# Escherichia coli tehB, Tellurite methyltransferase

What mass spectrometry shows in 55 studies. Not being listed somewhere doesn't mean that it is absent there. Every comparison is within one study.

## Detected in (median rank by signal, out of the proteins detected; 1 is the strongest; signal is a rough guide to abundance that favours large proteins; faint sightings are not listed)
- cultured cells (Escherichia coli with Escherichia phage hildybeyeler)  no. 820 of 2400 (1 study)
- cultured cells (Escherichia coli with Eggerthella lenta)  no. 610 of 1300 (1 study)
- cultured cells  no. 840 of 1900 (48 studies, middle half 670 to 960)
- cultured cells (Escherichia coli with Escherichia virus T7)  no. 1000 of 2700 (1 study)
- biofilm  no. 1000 of 2100 (2 studies, 820 to 1200)

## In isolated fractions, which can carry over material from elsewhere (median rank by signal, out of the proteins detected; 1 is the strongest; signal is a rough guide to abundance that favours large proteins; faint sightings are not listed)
- cultured cells, soluble fraction  no. 580 of 2100 (1 study)
- cultured cells, protein aggregates  no. 650 of 2400 (1 study)

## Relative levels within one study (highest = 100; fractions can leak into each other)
- fractions of cultured cells: membrane vesicles, gradient fraction 11 100, membrane vesicles, gradient fraction 8 88, membrane vesicles 87, membrane vesicles, gradient fraction 10 75, down to membrane vesicles, gradient fraction 3 32

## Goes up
- editing-deficient IleRS vs wild-type IleRS, both with clpB deletion and norvaline added — Escherichia coli K-12 cells — 1.5-fold (n=4)
- norvaline added vs no addition, editing-deficient IleRS with clpB deletion — Escherichia coli K-12 cells — 1.7-fold (n=4)
- norvaline added vs no addition, editing-deficient IleRS — Escherichia coli K-12 cells — 1.5-fold (n=4)
- periplasmic hGH production (OmpA signal peptide) vs empty vector — Escherichia coli W3110 Δrha cells carrying a rhamnose-inducible expression vector, grown in LB — quantified only in OmpA-hGH (n=3)

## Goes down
- human serum vs RPMI medium, 2 h — Escherichia coli clinical strain B36 cells — 1.7-fold (n=6)
- human serum vs RPMI medium, 2 h — Escherichia coli clinical strain MS14384 cells — 1.7-fold (n=6)
- 90 min outgrowth vs stationary phase (0 min) — Escherichia coli K-12 cells growing in LB — 1.6-fold (n=2)
- nitroxoline-resistant mutant M1 vs wild type — Escherichia coli ATCC 25922 grown to early stationary phase in Mueller-Hinton broth — 1.6-fold (n=4)
- nitroxoline-resistant mutant M7 vs wild type — Escherichia coli ATCC 25922 grown to early stationary phase in Mueller-Hinton broth — 1.5-fold (n=4)
- lon E240K suppressor vs rnpA49 parent, both at 40 C — Escherichia coli K-12 MG1655 cultures — 1.9-fold (n=2)
- 5x rnpA49 amplification vs rnpA49 parent, both at 40 C — Escherichia coli K-12 MG1655 cultures — 2-fold (n=2)
- recA deletion vs wild type, both treated with ciprofloxacin — Escherichia coli clinical isolate FI14 cultures in LB medium — 1.8-fold (n=6)